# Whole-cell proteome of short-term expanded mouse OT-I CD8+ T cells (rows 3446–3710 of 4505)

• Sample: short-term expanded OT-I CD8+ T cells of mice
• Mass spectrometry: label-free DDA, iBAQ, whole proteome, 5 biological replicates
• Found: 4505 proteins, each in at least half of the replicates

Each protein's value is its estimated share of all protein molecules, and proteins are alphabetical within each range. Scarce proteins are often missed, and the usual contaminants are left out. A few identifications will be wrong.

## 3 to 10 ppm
Abcd1; Abcd3; Adar; Afg3l1; Agap2; Agpat5; Agtpbp1; Ahcyl1.
Akt1s1; Ankrd17; Arl6ip4; Arrb1; Asah1; Atg4b; Atp2b1; Bag5.
Bckdha; Bcl2l13; Bloc1s1; Blvrb; Brap; Brd7; Btaf1; Carmil2.
Carnmt1; Cbx8; Ccdc125; Ccdc134; Ccdc93; Ccnb1; Cd84; Cdc16.
Cdk19; Cdkal1; Cdkn2aip; Cenpc; Cenph; Cfap65; Chchd6; Chd1.
Chm; Clgn; Cluh; Cmah; Cnn3; Cnot6l; Cnot7; Cog2.
Cog5; Cog7; Commd5; Coq3; Cpt2; Crk; Cryz; Ctla4.
Ctsl; Cyth2; Ddx31; Ddx3y; Ddx55; Dennd4b; Dgcr8; Dhps.
Dhrs13; Dhx8; Dido1; Dlg1; Dlgap5; Dnajb4; Dnajc10; Dnlz.
Dph6; Eeig1; Elf2; Epm2aip1; Erbin; Ercc6l; Fbxl8; Fcho1.
Fhod1; Fibp; Fntb; Fxr2; Galm; Galnt12; Galnt7; Gfer.
Git1; Gmeb1; Gnpnat1; Golga5; Gphn; Haus1; Hbs1l; Hexa.
Hook3; Hspbap1; Iba57; Icam1; Idh1; Ing3; Ino80c; Ints4.
Irag2; Irf2bp1; Irgq; Itgb1bp1; Jup; Kdm1b; Khnyn; Kif21b.
Kif23; Kin; Kntc1; Kpna1; Kti12; Kyat3; Lars2; Lemd2.
Lias; Lpcat1; Lsm14b; Macrod1; Man1a1; Map4k3; Mdc1; Med17.
Mmtag2; Mtf2; Mtmr1; Mvb12a; Naa25; Naa30; Nabp1; Nadk2.
Nbeal2; Nbn; Ndc80; Nde1; Ndufaf1; Ndufaf4; Nedd1; Nedd4.
Nhlrc2; Nipsnap3b; Nmd3; Nme7; Nmt2; Nptn; Nsun5; Nt5c2.
Nufip2; Nup188; Orc5; Osbpl3; Pag1; Pank4; Papss1; Parp10.
Paxbp1; Pbk; Pcif1; Pcyox1; Pea15; Phf14; Phf23; Pithd1.
Pla2g15; Pofut1; Pole; Pole2; Ppm1b; Ppox; Ppp1r9b; Prex1.
Prpf38b; Pwp1; Ashwin (Q922M7); Rab37; Rab3gap1; Rad18; Ranbp10; Rapgef6.
Rars2; Rbl1; Rbm12b2; Rbm33; Rbm4/Rbm4b; Reps1; Rgs3; Ring1.
Rmdn3; Rnf213; Rnf25; Rsbn1l; Sacs; Samd1; Scfd2; Sec23a.
Sel1l; Sema4a; Senp1; Serpinb1a; Sfswap; Shoc2; Skic3; Slc25a17.
Slc30a7; Slc33a1; Smad4; Smarcd1; Smyd2; Sntb2; Snx17; Sra1.
Srbd1; Stam2; Stambp; Stat2; Stim2; Strbp; Sts; Tada1.
Tax1bp1; Tbc1d1; Tbc1d13; Tbc1d17; Tbc1d5; Tbcc; Tbk1; Tdp1.
Tecpr1; Tfb1m; Tfeb; Tmem71; Tmx2; Tnpo3; Tor1a; Tpst2.
Trim12c; Trmt61a; Ttc27; Ttf2; Ube2o; Uchl1; Uck1; Ufsp2.
Uqcc1; Usp25; Usp8; Vps33b; Vps45; Vti1a; Washc1; Wdr55.
Wdr73; Whr1; Xpot; Yeats4; Zfp36l2; Zfp384; Znf148; Znf22.
Znf512.